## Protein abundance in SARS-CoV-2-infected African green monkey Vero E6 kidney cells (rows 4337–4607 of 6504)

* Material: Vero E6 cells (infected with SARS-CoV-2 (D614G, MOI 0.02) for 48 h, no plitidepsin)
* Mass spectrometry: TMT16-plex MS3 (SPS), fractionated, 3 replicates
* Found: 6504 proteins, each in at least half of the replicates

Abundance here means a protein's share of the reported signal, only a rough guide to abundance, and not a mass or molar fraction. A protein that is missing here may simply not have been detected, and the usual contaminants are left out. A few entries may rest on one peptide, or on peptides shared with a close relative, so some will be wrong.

4337. MOB4 (MOB-like protein phocein): 21 ppm
4338. TEPSIN (AP-4 complex accessory subunit Tepsin): 21 ppm
4339. PIEZO1 (Piezo-type mechanosensitive ion channel component 1): 21 ppm
4340. INO80 (Chromatin-remodeling ATPase INO80): 21 ppm
4341. PRPSAP2 (Phosphoribosyl pyrophosphate synthase-associated protein 2): 21 ppm
4342. MON1B (Vacuolar fusion protein MON1 homolog B) from Macaca fascicularis: 21 ppm
4343. CWF19L1 (CWF19-like protein 1): 21 ppm
4344. SRC (Proto-oncogene tyrosine-protein kinase Src): 21 ppm
4345. ZCCHC17 (Zinc finger CCHC domain-containing protein 17): 21 ppm
4346. GABARAPL2 (Gamma-aminobutyric acid receptor-associated protein-like 2): 21 ppm
4347. RNF128 (E3 ubiquitin-protein ligase RNF128): 21 ppm
4348. TMEM126A (Transmembrane protein 126A): 21 ppm
4349. KDM2B (Lysine-specific demethylase 2B): 21 ppm
4350. PIBF1 (Progesterone-induced-blocking factor 1): 21 ppm
4351. MARK3 (MAP/microtubule affinity-regulating kinase 3): 21 ppm
4352. MIEN1 (Migration and invasion enhancer 1): 21 ppm
4353. NEK3 (Serine/threonine-protein kinase Nek3): 21 ppm
4354. GEMIN2 (Gem-associated protein 2): 21 ppm
4355. C2CD5 (C2 domain-containing protein 5): 21 ppm
4356. TMT1A (Thiol S-methyltransferase TMT1A): 21 ppm
4357. FYTTD1 (UAP56-interacting factor): 21 ppm
4358. MVB12A (Multivesicular body subunit 12A): 21 ppm
4359. RPRD1A (Regulation of nuclear pre-mRNA domain-containing protein 1A): 21 ppm
4360. KATNAL1 (Katanin p60 ATPase-containing subunit A-like 1): 20 ppm
4361. DHRS1 (Dehydrogenase/reductase SDR family member 1): 20 ppm
4362. MRPL18 (Large ribosomal subunit protein uL18m): 20 ppm
4363. DYNC2I1 (Cytoplasmic dynein 2 intermediate chain 1): 20 ppm
4364. CASP2 (Caspase-2): 20 ppm
4365. DCP2 (m7GpppN-mRNA hydrolase) from Pongo abelii: 20 ppm
4366. HUS1 (Checkpoint protein HUS1): 20 ppm
4367. DUT (Deoxyuridine 5'-triphosphate nucleotidohydrolase, mitochondrial): 20 ppm
4368. IFT22 (Intraflagellar transport protein 22 homolog): 20 ppm
4369. PRR12 (Proline-rich protein 12): 20 ppm
4370. CIBAR1 (CBY1-interacting BAR domain-containing protein 1): 20 ppm
4371. INTS3 (Integrator complex subunit 3): 20 ppm
4372. MRPL50 (Large ribosomal subunit protein mL50): 20 ppm
4373. TMEM106B (Transmembrane protein 106B): 20 ppm
4374. DYRK1A (Dual specificity tyrosine-phosphorylation-regulated kinase 1A): 20 ppm
4375. STK35 (Serine/threonine-protein kinase 35): 20 ppm
4376. GATD1 (Glutamine amidotransferase-like class 1 domain-containing protein 1): 20 ppm
4377. UEVLD (Ubiquitin-conjugating enzyme E2 variant 3): 20 ppm
4378. KIAA1217 (Sickle tail protein homolog): 20 ppm
4379. ABHD11 (sn-1-specific diacylglycerol lipase ABHD11): 20 ppm
4380. AURKA (Aurora kinase A): 20 ppm
4381. DR1 (Protein Dr1): 20 ppm
4382. LIMD2 (LIM domain-containing protein 2): 20 ppm
4383. TBC1D2B (TBC1 domain family member 2B): 20 ppm
4384. ISYNA1 (Inositol-3-phosphate synthase 1): 20 ppm
4385. CEP152 (Centrosomal protein of 152 kDa): 20 ppm
4386. MRPL19 (Large ribosomal subunit protein bL19m) from Pongo abelii: 20 ppm
4387. MIDEAS (Mitotic deacetylase-associated SANT domain protein): 20 ppm
4388. CASP6 (Caspase-6): 20 ppm
4389. GRK6 (G protein-coupled receptor kinase 6): 20 ppm
4390. STAT2 (Signal transducer and activator of transcription 2): 20 ppm
4391. YTHDF1 (YTH domain-containing family protein 1): 20 ppm
4392. HECTD4 (Probable E3 ubiquitin-protein ligase HECTD4): 20 ppm
4393. HAUS5 (HAUS augmin-like complex subunit 5): 20 ppm
4394. PIK3CD (Phosphatidylinositol 4,5-bisphosphate 3-kinase catalytic subunit delta isoform): 20 ppm
4395. POLR2L (DNA-directed RNA polymerases I, II, and III subunit RPABC5): 20 ppm
4396. MAP3K2 (Mitogen-activated protein kinase kinase kinase 2): 20 ppm
4397. INTS2 (Integrator complex subunit 2): 20 ppm
4398. ZNF330 (Zinc finger protein 330): 20 ppm
4399. RNGTT (mRNA-capping enzyme): 20 ppm
4400. HECTD3 (E3 ubiquitin-protein ligase HECTD3): 20 ppm
4401. PTBP2 (Polypyrimidine tract-binding protein 2): 20 ppm
4402. ZNF668 (Zinc finger protein 668): 20 ppm
4403. GSKIP (GSK3-beta interaction protein): 20 ppm
4404. TNRC18 (Trinucleotide repeat-containing gene 18 protein): 20 ppm
4405. PTRH1 (Peptidyl-tRNA hydrolase): 20 ppm
4406. ZNF768 (Zinc finger protein 768): 20 ppm
4407. NOSIP (Nitric oxide synthase-interacting protein) from Macaca fascicularis: 20 ppm
4408. AMDHD2 (N-acetylglucosamine-6-phosphate deacetylase): 20 ppm
4409. COQ4 (Ubiquinone biosynthesis protein COQ4 homolog, mitochondrial): 20 ppm
4410. POLR3E (DNA-directed RNA polymerase III subunit RPC5): 20 ppm
4411. DAAM1 (Disheveled-associated activator of morphogenesis 1): 20 ppm
4412. PVR (Poliovirus receptor homolog) from Chlorocebus sabaeus: 20 ppm
4413. KBTBD6 (Kelch repeat and BTB domain-containing protein 6): 20 ppm
4414. NUDT16L1 (Tudor-interacting repair regulator protein): 20 ppm
4415. MRPL28 (Large ribosomal subunit protein bL28m): 20 ppm
4416. PRKCZ (Protein kinase C zeta type): 20 ppm
4417. RPS6KC1 (Ribosomal protein S6 kinase delta-1): 20 ppm
4418. SCRN3 (Secernin-3): 20 ppm
4419. RREB1 (Ras-responsive element-binding protein 1): 20 ppm
4420. AKR7A2 (Aflatoxin B1 aldehyde reductase member 2): 20 ppm
4421. RNF216 (E3 ubiquitin-protein ligase RNF216): 20 ppm
4422. PLEKHA8 (Pleckstrin homology domain-containing family A member 8): 20 ppm
4423. FAM32A (Protein FAM32A): 20 ppm
4424. MRPS18B (Small ribosomal subunit protein mS40) from Macaca mulatta: 20 ppm
4425. NDFIP2 (NEDD4 family-interacting protein 2): 20 ppm
4426. CUTA (Protein CutA): 20 ppm
4427. GTF2IRD1 (General transcription factor II-I repeat domain-containing protein 1): 20 ppm
4428. PRPF38A (Pre-mRNA-splicing factor 38A): 20 ppm
4429. SEC11C (Signal peptidase complex catalytic subunit SEC11C) from Pongo abelii: 20 ppm
4430. FGGY (FGGY carbohydrate kinase domain-containing protein): 20 ppm
4431. SLC44A1 (Choline transporter-like protein 1): 20 ppm
4432. MSTO1 (Protein misato homolog 1) from Macaca fascicularis: 20 ppm
4433. DDX28 (Probable ATP-dependent RNA helicase DDX28) from Macaca fascicularis: 20 ppm
4434. MAPK12 (Mitogen-activated protein kinase 12): 19 ppm
4435. TAMM41 (Phosphatidate cytidylyltransferase, mitochondrial): 19 ppm
4436. PLIN3 (Perilipin-3): 19 ppm
4437. GDAP2 (Ganglioside-induced differentiation-associated protein 2): 19 ppm
4438. TAF6L (TAF6-like RNA polymerase II p300/CBP-associated factor-associated factor 65 kDa subunit 6L): 19 ppm
4439. ZNRD2 (Protein ZNRD2): 19 ppm
4440. GTPBP2 (GTP-binding protein 2): 19 ppm
4441. TCEAL4 (Transcription elongation factor A protein-like 4) from Pongo abelii: 19 ppm
4442. SUCLA2 (Succinate--CoA ligase [ADP-forming] subunit beta, mitochondrial) from Macaca fascicularis: 19 ppm
4443. USP42 (Ubiquitin carboxyl-terminal hydrolase 42): 19 ppm
4444. HAUS6 (HAUS augmin-like complex subunit 6): 19 ppm
4445. BCL9L (B-cell CLL/lymphoma 9-like protein): 19 ppm
4446. SIL1 (Nucleotide exchange factor SIL1): 19 ppm
4447. CDHR2 (Cadherin-related family member 2): 19 ppm
4448. TRAPPC1 (Trafficking protein particle complex subunit 1): 19 ppm
4449. RGL2 (Ral guanine nucleotide dissociation stimulator-like 2): 19 ppm
4450. COL12A1 (Collagen alpha-1(XII) chain): 19 ppm
4451. SELENOH (Selenoprotein H) from Macaca fascicularis: 19 ppm
4452. LETMD1 (LETM1 domain-containing protein 1): 19 ppm
4453. NAGA (Alpha-N-acetylgalactosaminidase): 19 ppm
4454. YAP1 (Transcriptional coactivator YAP1): 19 ppm
4455. MPHOSPH6 (M-phase phosphoprotein 6): 19 ppm
4456. CCT3 (T-complex protein 1 subunit gamma): 19 ppm
4457. RALGAPA2 (Ral GTPase-activating protein subunit alpha-2): 19 ppm
4458. MRPL45 (Large ribosomal subunit protein mL45): 19 ppm
4459. YBEY (Endoribonuclease YbeY): 19 ppm
4460. KIF13A (Kinesin-like protein KIF13A): 19 ppm
4461. ATRX (Transcriptional regulator ATRX): 19 ppm
4462. PRP4K (Serine/threonine-protein kinase PRP4 homolog): 19 ppm
4463. SLC7A5 (Large neutral amino acids transporter small subunit 1): 19 ppm
4464. ARL8A (ADP-ribosylation factor-like protein 8A): 19 ppm
4465. FGFR1OP2 (FGFR1 oncogene partner 2): 19 ppm
4466. EIF2AK3 (Eukaryotic translation initiation factor 2-alpha kinase 3): 19 ppm
4467. ZC3H14 (Zinc finger CCCH domain-containing protein 14): 19 ppm
4468. ADGRG1 (Adhesion G-protein coupled receptor G1) from Macaca mulatta: 19 ppm
4469. RNF40 (E3 ubiquitin-protein ligase BRE1B): 19 ppm
4470. PCNT (Pericentrin): 19 ppm
4471. HEXB (Beta-hexosaminidase subunit beta): 19 ppm
4472. THNSL2 (Threonine synthase-like 2): 19 ppm
4473. PLGRKT (Plasminogen receptor (KT)): 19 ppm
4474. NOP9 (Nucleolar protein 9): 19 ppm
4475. ZC3H8 (Zinc finger CCCH domain-containing protein 8): 19 ppm
4476. HRAS (GTPase HRas): 19 ppm
4477. STEEP1 (STING ER exit protein): 19 ppm
4478. TDRKH (Tudor and KH domain-containing protein): 19 ppm
4479. IFT27 (Intraflagellar transport protein 27 homolog): 19 ppm
4480. PAXX (Protein PAXX): 19 ppm
4481. CDK14 (Cyclin-dependent kinase 14): 19 ppm
4482. DUS2 (tRNA-dihydrouridine(20) synthase [NAD(P)+]-like): 19 ppm
4483. VIM (Vimentin) from Pan troglodytes: 19 ppm
4484. SSR3 (Translocon-associated protein subunit gamma): 19 ppm
4485. PROSER2 (Proline and serine-rich protein 2): 19 ppm
4486. AGPAT5 (1-acyl-sn-glycerol-3-phosphate acyltransferase epsilon): 19 ppm
4487. SH3KBP1 (SH3 domain-containing kinase-binding protein 1): 19 ppm
4488. ABHD6 (Monoacylglycerol lipase ABHD6): 19 ppm
4489. CANT1 (Soluble calcium-activated nucleotidase 1): 19 ppm
4490. PRKAB1 (5'-AMP-activated protein kinase subunit beta-1): 19 ppm
4491. RBM42 (RNA-binding protein 42): 19 ppm
4492. MORF4L2 (Mortality factor 4-like protein 2): 19 ppm
4493. SMYD4 (Protein-lysine N-methyltransferase SMYD4) from Pongo abelii: 19 ppm
4494. HMG20A (High mobility group protein 20A): 19 ppm
4495. MRPS14 (Small ribosomal subunit protein uS14m): 19 ppm
4496. MAN2C1 (Alpha-mannosidase 2C1): 19 ppm
4497. RAB12 (Ras-related protein Rab-12): 19 ppm
4498. MACO1 (Macoilin): 19 ppm
4499. BCS1L (Mitochondrial chaperone BCS1): 19 ppm
4500. ITGA6 (Integrin alpha-6): 19 ppm
4501. KHDRBS3 (KH domain-containing, RNA-binding, signal transduction-associated protein 3): 19 ppm
4502. FBXO9 (F-box only protein 9): 19 ppm
4503. CGGBP1 (CGG triplet repeat-binding protein 1): 19 ppm
4504. CDC42EP3 (Cdc42 effector protein 3): 19 ppm
4505. ACOT8 (Acyl-coenzyme A thioesterase 8): 19 ppm
4506. DALRD3 (DALR anticodon-binding domain-containing protein 3): 19 ppm
4507. NCKIPSD (NCK-interacting protein with SH3 domain): 19 ppm
4508. RHBDF2 (Inactive rhomboid protein 2): 19 ppm
4509. REEP3 (Receptor expression-enhancing protein 3): 19 ppm
4510. PTGR1 (Prostaglandin reductase 1): 19 ppm
4511. FBXL20 (F-box/LRR-repeat protein 20): 18 ppm
4512. TSEN2 (tRNA-splicing endonuclease subunit Sen2): 18 ppm
4513. EXT2 (Exostosin-2): 18 ppm
4514. GGA2 (ADP-ribosylation factor-binding protein GGA2): 18 ppm
4515. ORC5 (Origin recognition complex subunit 5): 18 ppm
4516. DSCC1 (Sister chromatid cohesion protein DCC1): 18 ppm
4517. TOR1AIP2 (Torsin-1A-interacting protein 2): 18 ppm
4518. RNASEH2B (Ribonuclease H2 subunit B): 18 ppm
4519. SMAP2 (Stromal membrane-associated protein 2): 18 ppm
4520. CD46 (Membrane cofactor protein) from Chlorocebus sabaeus: 18 ppm
4521. ALG2 (Alpha-1,3/1,6-mannosyltransferase ALG2): 18 ppm
4522. SHPK (Sedoheptulokinase): 18 ppm
4523. TDP2 (Tyrosyl-DNA phosphodiesterase 2): 18 ppm
4524. TUBA4A (Tubulin alpha-4A chain): 18 ppm
4525. IFI35 (Interferon-induced 35 kDa protein): 18 ppm
4526. LENG8 (Leukocyte receptor cluster member 8): 18 ppm
4527. SMG7 (Nonsense-mediated mRNA decay factor SMG7): 18 ppm
4528. EIF5B (Eukaryotic translation initiation factor 5B) from Pongo abelii: 18 ppm
4529. MMTAG2 (Multiple myeloma tumor-associated protein 2): 18 ppm
4530. CD63 (CD63 antigen): 18 ppm
4531. NFATC3 (Nuclear factor of activated T-cells, cytoplasmic 3): 18 ppm
4532. FRMD8 (FERM domain-containing protein 8): 18 ppm
4533. WARS2 (Tryptophan--tRNA ligase, mitochondrial): 18 ppm
4534. PSMG2 (Proteasome assembly chaperone 2): 18 ppm
4535. STK38L (Serine/threonine-protein kinase 38-like): 18 ppm
4536. GFPT2 (Glutamine--fructose-6-phosphate aminotransferase [isomerizing] 2): 18 ppm
4537. IAH1 (Isoamyl acetate-hydrolyzing esterase 1 homolog): 18 ppm
4538. UBE2E1 (Ubiquitin-conjugating enzyme E2 E1): 18 ppm
4539. SIN3B (Paired amphipathic helix protein Sin3b): 18 ppm
4540. AFF4 (AF4/FMR2 family member 4): 18 ppm
4541. KBTBD2 (Kelch repeat and BTB domain-containing protein 2): 18 ppm
4542. EMC4 (ER membrane protein complex subunit 4): 18 ppm
4543. FOXP1 (Forkhead box protein P1): 18 ppm
4544. NIPA1 (Magnesium transporter NIPA1): 18 ppm
4545. TMEM63B (Mechanosensitive cation channel TMEM63B): 18 ppm
4546. PSME3IP1 (PSME3-interacting protein): 18 ppm
4547. USP40 (Ubiquitin carboxyl-terminal hydrolase 40): 18 ppm
4548. SHOC2 (Leucine-rich repeat protein SHOC-2): 18 ppm
4549. DPYD (Dihydropyrimidine dehydrogenase [NADP(+)]): 18 ppm
4550. CREBBP (CREB-binding protein): 18 ppm
4551. MDC1 (Mediator of DNA damage checkpoint protein 1) from Macaca mulatta: 18 ppm
4552. PPP6R1 (Serine/threonine-protein phosphatase 6 regulatory subunit 1): 18 ppm
4553. SLC25A30 (Kidney mitochondrial carrier protein 1): 18 ppm
4554. RPL37 (Large ribosomal subunit protein eL37): 18 ppm
4555. ERLIN1 (Erlin-1) from Pongo abelii: 18 ppm
4556. ACAT2 (Acetyl-CoA acetyltransferase, cytosolic): 17 ppm
4557. TENT4B (Terminal nucleotidyltransferase 4B): 17 ppm
4558. SLC25A21 (Mitochondrial 2-oxodicarboxylate carrier) from Pongo abelii: 17 ppm
4559. NUDT11 (Diphosphoinositol polyphosphate phosphohydrolase 3-beta): 17 ppm
4560. RELB (Transcription factor RelB): 17 ppm
4561. NFX1 (Transcriptional repressor NF-X1): 17 ppm
4562. CLASRP (CLK4-associating serine/arginine rich protein): 17 ppm
4563. ATG4C (Cysteine protease ATG4C): 17 ppm
4564. LGALS8 (Galectin-8): 17 ppm
4565. ACTBL2 (Beta-actin-like protein 2): 17 ppm
4566. NMI (N-myc-interactor): 17 ppm
4567. ICMT (Protein-S-isoprenylcysteine O-methyltransferase): 17 ppm
4568. DDB2 (DNA damage-binding protein 2): 17 ppm
4569. TTC17 (Tetratricopeptide repeat protein 17): 17 ppm
4570. MISP (Mitotic interactor and substrate of PLK1): 17 ppm
4571. PPP6R2 (Serine/threonine-protein phosphatase 6 regulatory subunit 2): 17 ppm
4572. OSGEPL1 (tRNA N6-adenosine threonylcarbamoyltransferase, mitochondrial): 17 ppm
4573. ITPRID2 (Protein ITPRID2): 17 ppm
4574. UBAC2 (Ubiquitin-associated domain-containing protein 2) from Macaca fascicularis: 17 ppm
4575. CCDC137 (Coiled-coil domain-containing protein 137): 17 ppm
4576. SYNJ2 (Synaptojanin-2): 17 ppm
4577. RMDN3 (Regulator of microtubule dynamics protein 3): 17 ppm
4578. SP1 (Transcription factor Sp1): 17 ppm
4579. FBXO3 (F-box only protein 3): 17 ppm
4580. DCK (Deoxycytidine kinase): 17 ppm
4581. ZKSCAN1 (Zinc finger protein with KRAB and SCAN domains 1) from Pongo abelii: 17 ppm
4582. PPP3CB (Serine/threonine-protein phosphatase 2B catalytic subunit beta isoform): 17 ppm
4583. CDS2 (Phosphatidate cytidylyltransferase 2): 17 ppm
4584. SHROOM3 (Protein Shroom3): 17 ppm
4585. PSMG3 (Proteasome assembly chaperone 3): 17 ppm
4586. ORC1 (Origin recognition complex subunit 1): 17 ppm
4587. APBB2 (Amyloid beta precursor protein binding family B member 2): 17 ppm
4588. CDC34 (Ubiquitin-conjugating enzyme E2 R1): 17 ppm
4589. CHCHD6 (MICOS complex subunit MIC25): 17 ppm
4590. LHX1 (LIM/homeobox protein Lhx1): 17 ppm
4591. SLC30A7 (Zinc transporter 7): 17 ppm
4592. MFSD10 (Major facilitator superfamily domain-containing protein 10): 17 ppm
4593. PTMS (Parathymosin): 17 ppm
4594. SLC25A13 (Electrogenic aspartate/glutamate antiporter SLC25A13, mitochondrial) from Macaca fascicularis: 17 ppm
4595. PRR14L (Protein PRR14L): 17 ppm
4596. ZBTB10 (Zinc finger and BTB domain-containing protein 10): 17 ppm
4597. TRAPPC6B (Trafficking protein particle complex subunit 6B): 17 ppm
4598. GNB4 (Guanine nucleotide-binding protein subunit beta-4): 17 ppm
4599. CASP3 (Caspase-3) from Macaca fascicularis: 17 ppm
4600. ZZZ3 (ZZ-type zinc finger-containing protein 3): 17 ppm
4601. GNPNAT1 (Glucosamine 6-phosphate N-acetyltransferase): 17 ppm
4602. SARG (Specifically androgen-regulated gene protein): 17 ppm
4603. PI4KB (Phosphatidylinositol 4-kinase beta): 17 ppm
4604. CROT (Peroxisomal carnitine O-octanoyltransferase): 17 ppm
4605. FAM169A (Soluble lamin-associated protein of 75 kDa): 17 ppm
4606. UBR3 (E3 ubiquitin-protein ligase UBR3): 17 ppm
4607. ISOC2 (Isochorismatase domain-containing protein 2): 17 ppm